Hydroxydodecanoic acid

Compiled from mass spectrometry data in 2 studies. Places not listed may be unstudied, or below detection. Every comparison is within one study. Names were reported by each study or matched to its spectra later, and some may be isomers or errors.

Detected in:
• blood plasma (Homo sapiens) [1 study]
• heart (Mus musculus) [1 study]

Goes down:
• bacteremia without sepsis vs ambulatory controls, in plasma from adult humans: 2.2-fold (n=18)
• cardiogenic shock vs ambulatory controls, in plasma from adult humans: 1.9-fold (n=19)